Pseudomonas putida Uncharacterized protein (PP_3904) [Q88G22]

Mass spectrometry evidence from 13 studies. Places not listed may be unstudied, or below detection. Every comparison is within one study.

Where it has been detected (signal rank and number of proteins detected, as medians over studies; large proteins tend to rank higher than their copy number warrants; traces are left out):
• cultured cells; #580 of 2000 (13 studies, middle half 370 to 660)

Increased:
• Pseudomonas putida KT2440 isoprenol-producing CRISPRi strains | CRISPRi of PP_0812, PP_0815 vs control strain | 1.7× (n=3)
• Pseudomonas putida KT2440 isoprenol-producing CRISPRi strains | CRISPRi of PP_0813, PP_0814, PP_1769 vs control strain | 2.5× (n=3)
• Pseudomonas putida KT2440 CRISPRi strains engineered for isoprenol production | CRISPRi PP_0368+PP_0812+PP_0813+PP_0815 vs control strain | 1.7× (n=3)
• Pseudomonas putida KT2440 CRISPRi strains engineered for isoprenol production | CRISPRi PP_0368+PP_0812+PP_0815+PP_2136 vs control strain | 1.5× (n=3)
• Pseudomonas putida KT2440 CRISPRi strains engineered for isoprenol production | CRISPRi PP_0813+PP_0814+PP_0815 vs control strain | 1.7× (n=3)
• Pseudomonas putida KT2440 CRISPRi strains engineered for isoprenol production | CRISPRi PP_0814+PP_0815+PP_1506 vs control strain | 1.7× (n=3)
• Pseudomonas putida KT2440 cells in early exponential growth | 0.2 mM NaF vs no NaF in crcB deletion | 2× (n=3)

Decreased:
• engineered Pseudomonas putida KT2440 strain 2162 cells | fleQ deletion vs parent strain | 1.9× (n=4)
• Pseudomonas putida KT2440 strain HGL0496 cultured in M9 glucose medium | isoprenol vs no isoprenol | 2.2× (n=3)
• Pseudomonas putida KT2440 strain HGL0500 cultured in M9 glucose medium | isoprenol vs no isoprenol | 2.2× (n=3)
• Pseudomonas putida KT2440 strain HGL0638 cultured in M9 glucose medium | isoprenol vs no isoprenol | 2.4× (n=3)
• cells of engineered Pseudomonas putida KT2440 strains | evolved strain LSM1 vs parental strain JE3692, both in glucose minimal medium | 1.7× (n=4)
• cells of engineered Pseudomonas putida KT2440 strains | evolved strain LSM1 vs parental strain JE3692, both in high sugar mixture medium | 2.5× (n=4)
• Pseudomonas putida KT2440 engineered strain 2595 | 48 h vs 8 h in tubes | 1.9× (n=3)
• Pseudomonas putida KT2440 cells | 50 uM PQQ vs DMSO, start-phase culture | 2.8× (n=4)